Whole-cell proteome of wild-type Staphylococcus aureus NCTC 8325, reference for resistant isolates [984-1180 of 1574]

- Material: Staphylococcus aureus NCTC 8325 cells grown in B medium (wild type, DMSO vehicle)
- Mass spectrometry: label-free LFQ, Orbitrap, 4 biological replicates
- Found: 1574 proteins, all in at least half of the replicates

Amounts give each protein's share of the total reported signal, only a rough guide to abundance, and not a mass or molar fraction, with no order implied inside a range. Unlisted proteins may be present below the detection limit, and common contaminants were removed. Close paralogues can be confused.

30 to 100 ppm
- aroB, 3-dehydroquinate synthase
- birA, Bifunctional ligase/repressor BirA
- carA, Carbamoyl-phosphate synthase small chain
- clfA, Clumping factor A
- coaD, Phosphopantetheine adenylyltransferase
- copA, Copper-exporting P-type ATPase
- crtN, 4,4'-diapophytoene desaturase (4,4'-diaponeurosporene-forming)
- dapA, 4-hydroxy-tetrahydrodipicolinate synthase
- dnaB, Replicative helicase loading/DNA remodeling protein DnaB
- dnaG, DNA primase
- ecfA1, Energy-coupling factor transporter ATP-binding protein EcfA1
- essD, Type VII secretion system protein EssD
- glcT, Protein GlcT
- graR, Response regulator protein GraR
- hptR, Transcriptional regulatory protein HptR
- isdI, Heme oxygenase (staphylobilin-producing) 2
- lacR, Lactose phosphotransferase system repressor
- lgt, Phosphatidylglycerol--prolipoprotein diacylglyceryl transferase
- lytH, Probable cell wall amidase LytH
- mazF, Endoribonuclease MazF
- mecA, Adapter protein MecA
- menC, o-succinylbenzoate synthase
- menH, Putative 2-succinyl-6-hydroxy-2,4-cyclohexadiene-1-carboxylate synthase
- metE, 5-methyltetrahydropteroyltriglutamate--homocysteine methyltransferase
- mobA, Probable molybdenum cofactor guanylyltransferase
- mraZ, Transcriptional regulator MraZ
- mrnC, Mini-ribonuclease 3
- murQ, N-acetylmuramic acid 6-phosphate etherase
- nnrD, ADP-dependent (S)-NAD(P)H-hydrate dehydratase
- perR, Peroxide-responsive repressor PerR
- prmA, Ribosomal protein L11 methyltransferase
- pth, Peptidyl-tRNA hydrolase
- ptpB, Low molecular weight protein-tyrosine-phosphatase PtpB
- putP, Sodium/proline symporter
- pxpA, 5-oxoprolinase subunit A
- pyrF, Orotidine 5'-phosphate decarboxylase
- queE, 7-carboxy-7-deazaguanine synthase
- queH, Epoxyqueuosine reductase QueH
- rnhC, Ribonuclease HIII
- rnz, Ribonuclease Z
- rpsO, Small ribosomal subunit protein uS15
- rqcP, RQC P-site tRNA stabilizing factor
- SAOUHSC_00022, Regulatory protein YycH domain-containing protein
- SAOUHSC_00025, Gram-positive cocci surface proteins LPxTG domain-containing protein
- SAOUHSC_00039, tRNA-dihydrouridine synthase
- SAOUHSC_00060, PhoU domain-containing protein
- SAOUHSC_00085, Uncharacterized protein
- SAOUHSC_00094, Uncharacterized protein SAOUHSC_00094
- SAOUHSC_00096, Transcriptional regulator, GntR family, putative
- SAOUHSC_00156, DUF871 domain-containing protein
- SAOUHSC_00175, Multiple sugar-binding transport ATP-binding protein, putative
- SAOUHSC_00176, Maltodextrin-binding protein
- SAOUHSC_00180, Gfo/Idh/MocA family oxidoreductase
- SAOUHSC_00236, 6-phospho-beta-glucosidase, putative
- SAOUHSC_00244, Uncharacterized protein
- SAOUHSC_00279, DUF4467 domain-containing protein
- SAOUHSC_00285, Putative hemin transport system permease protein HrtB
- SAOUHSC_00305, Glycine cleavage system protein H
- SAOUHSC_00319, Luciferase-like domain-containing protein
- SAOUHSC_00324, Ribosomal-protein-serine acetyltransferase, putative
- SAOUHSC_00337, Cyclase family protein
- SAOUHSC_00367, L-cystine uptake protein TcyP
- SAOUHSC_00398, Restriction modification system specificity subunit, putative
- SAOUHSC_00410, CobW C-terminal domain-containing protein
- SAOUHSC_00455, PSP1 C-terminal domain-containing protein
- SAOUHSC_00466, Putative 4-diphosphocytidyl-2-C-methyl-D-erythritol kinase
- SAOUHSC_00468, RidA family protein
- SAOUHSC_00490, 7,8-dihydroneopterin aldolase
- SAOUHSC_00507, DNA repair protein radA
- SAOUHSC_00510, Serine acetyltransferase
- SAOUHSC_00523, Methyltransferase small domain-containing protein
- SAOUHSC_00531, Peptidase M20 dimerisation domain-containing protein
- SAOUHSC_00539, Deoxynucleoside kinase domain-containing protein
- SAOUHSC_00578, diphosphomevalonate decarboxylase
- SAOUHSC_00581, FAD-containing oxidoreductase
- SAOUHSC_00606, HD domain-containing protein
- SAOUHSC_00642, Transport permease protein
- SAOUHSC_00646, Penicillin-binding protein 4, putative
- SAOUHSC_00652, Iron compound ABC transporter, ATP-binding protein
- SAOUHSC_00667, Putative hemin import ATP-binding protein HrtA
- SAOUHSC_00686, Uncharacterized protein
- SAOUHSC_00727, Carboxyltransferase domain-containing protein
- SAOUHSC_00732, Probable ergothioneine transporter EgtUBC
- SAOUHSC_00771, Peptide chain release factor 2
- SAOUHSC_00774, HD domain-containing protein
- SAOUHSC_00788, Gluconeogenesis factor
- SAOUHSC_00841, Thioredoxin domain-containing protein
- SAOUHSC_00870, Teichoic acid D-alanyltransferase
- SAOUHSC_00880, Na+/H+ antiporter family protein
- SAOUHSC_00881, Thioesterase domain-containing protein
- SAOUHSC_00890, Kinase
- SAOUHSC_00892, S1 motif domain-containing protein
- SAOUHSC_00925, ABC transporter domain-containing protein
- SAOUHSC_00926, Oligopeptide ABC transporter, ATP-binding protein, putative
- SAOUHSC_00940, CYTH domain-containing protein
- SAOUHSC_00945, Magnesium transporter MgtE
- SAOUHSC_00948, AI-2E family transporter
- SAOUHSC_00960, 5'-Nucleotidase C-terminal domain-containing protein
- SAOUHSC_01034, TrkA family potassium uptake protein
- SAOUHSC_01044, UPF0223 protein SAOUHSC_01044
- SAOUHSC_01049, Spermidine/putrescine ABC transporter, spermidine/putrescine-binding protein, putative
- SAOUHSC_01050, DUF4064 domain-containing protein
- SAOUHSC_01123, XRE family transcriptional regulator
- SAOUHSC_01155, YggT family protein
- SAOUHSC_01259, HTH cro/C1-type domain-containing protein
- SAOUHSC_01267, 2-oxoacid:ferredoxin oxidoreductase subunit beta
- SAOUHSC_01290, DNA-binding protein
- SAOUHSC_01316, Thermonuclease
- SAOUHSC_01318, Uncharacterized protein
- SAOUHSC_01320, Homoserine dehydrogenase
- SAOUHSC_01450, Amino acid permease
- SAOUHSC_01468, YpoC-like domain-containing protein
- SAOUHSC_01476, NTP pyrophosphohydrolase MazG-like domain-containing protein
- SAOUHSC_01514, Hypothetical phage protein
- SAOUHSC_01602, Transcriptional regulator, putative
- SAOUHSC_01618, Farnesyl diphosphate synthase
- SAOUHSC_01648, Uncharacterized protein
- SAOUHSC_01657, ABC transporter, putative
- SAOUHSC_01660, Putative GTP cyclohydrolase 1 type 2
- SAOUHSC_01661, tRNA (Adenine-N(1))-methyltransferase
- SAOUHSC_01690, DNA polymerase III subunit delta
- SAOUHSC_01709, Acetyl-CoA carboxylase, biotin carboxylase, putative
- SAOUHSC_01720, Putative pre-16S rRNA nuclease
- SAOUHSC_01724, Uncharacterized protein
- SAOUHSC_01744, Single-stranded-DNA-specific exonuclease RecJ
- SAOUHSC_01752, UPF0735 ACT domain-containing protein SAOUHSC_01752
- SAOUHSC_01768, DNA-3-methyladenine glycosylase I
- SAOUHSC_01813, CBS domain-containing protein
- SAOUHSC_01825, Aminotransferase class V domain-containing protein
- SAOUHSC_01832, Aminotransferase class V domain-containing protein
- SAOUHSC_01833, D-3-phosphoglycerate dehydrogenase
- SAOUHSC_01847, N-acetyltransferase domain-containing protein
- SAOUHSC_01957, DUF1828 domain-containing protein
- SAOUHSC_01958, Serine hydrolase family protein
- SAOUHSC_01966, Multidrug ABC transporter ATP-binding protein
- SAOUHSC_01967, ABC transporter, ATP-binding protein, putative
- SAOUHSC_01980, DNA-binding response regulator, putative
- SAOUHSC_02004, Nucleoside triphosphate/diphosphate phosphatase
- SAOUHSC_02010, Uncharacterized protein
- SAOUHSC_02013, Uncharacterized protein SAOUHSC_02013
- SAOUHSC_02028, PhiETA ORF57-like protein
- SAOUHSC_02029, Phi ETA orf 56-like protein
- SAOUHSC_02113, RNA methyltransferase, TrmA family, putative
- SAOUHSC_02146, Peptidase C45 hydrolase domain-containing protein
- SAOUHSC_02246, Fe/B12 periplasmic-binding domain-containing protein
- SAOUHSC_02264, Accessory gene regulator protein C
- SAOUHSC_02267, Fructokinase, putative
- SAOUHSC_02276, MutS domain V protein
- SAOUHSC_02280, tRNA threonylcarbamoyladenosine biosynthesis protein TsaE
- SAOUHSC_02298, RNA polymerase sigma factor
- SAOUHSC_02323, Cardiolipin synthase
- SAOUHSC_02367, DUF2529 domain-containing protein
- SAOUHSC_02393, SAP domain-containing protein
- SAOUHSC_02448, Alpha/beta hydrolase
- SAOUHSC_02529, Glyoxalase-like domain-containing protein
- SAOUHSC_02589, MurR/RpiR family transcriptional regulator
- SAOUHSC_02608, HTH lysR-type domain-containing protein
- SAOUHSC_02614, Aldose 1-epimerase
- SAOUHSC_02618, ABC-2 type transporter transmembrane domain-containing protein
- SAOUHSC_02631, HTH tetR-type domain-containing protein
- SAOUHSC_02664, Transcriptional regulator, putative
- SAOUHSC_02686, N-acetyltransferase domain-containing protein
- SAOUHSC_02694, Thioredoxin-like fold domain-containing protein
- SAOUHSC_02696, Aminoacyltransferase FemA
- SAOUHSC_02727, Peptidase C39-like domain-containing protein
- SAOUHSC_02742, Amino acid transporter, putative
- SAOUHSC_02757, Antitoxin
- SAOUHSC_02774, Alkyl hydroperoxide reductase AhpD
- SAOUHSC_02779, DUF1413 domain-containing protein
- SAOUHSC_02789, Uncharacterized lipoprotein SAOUHSC_02789
- SAOUHSC_02808, Gluconate kinase
- SAOUHSC_02811, RelA/SpoT domain-containing protein
- SAOUHSC_02831, HAD family hydrolase
- SAOUHSC_02840, L-serine deaminase
- SAOUHSC_02846, Acyl-CoA thioesterase
- SAOUHSC_02861, Methylated-DNA--protein-cysteine methyltransferase
- SAOUHSC_02871, Acetyltransferase
- SAOUHSC_02886, N-acetyltransferase domain-containing protein
- SAOUHSC_02910, Uncharacterized protein
- SAOUHSC_02915, Xaa-Pro dipeptidyl-peptidase C-terminal domain-containing protein
- SAOUHSC_02921, Alpha-acetolactate decarboxylase
- SAOUHSC_03012, Putative pyridoxal phosphate-dependent acyltransferase
- SAOUHSC_03030, Sodium, sulfate symporter, putative
- sarS, HTH-type transcriptional regulator SarS
- scpB, Segregation and condensation protein B
- smpB, SsrA-binding protein
- spx, Global transcriptional regulator Spx
- sspP, Staphopain A
- tagX, Putative glycosyltransferase TagX
- tarA, N-acetylglucosaminyldiphosphoundecaprenol N-acetyl-beta-D-mannosaminyltransferase
- tarD, Glycerol-3-phosphate cytidylyltransferase
- tcaA, Membrane-associated protein TcaA
- tenA, Aminopyrimidine aminohydrolase
- tmk, Thymidylate kinase
- trmD, tRNA (guanine-N(1)-)-methyltransferase
- uppP, Undecaprenyl-diphosphatase
- whiA, Probable cell division protein WhiA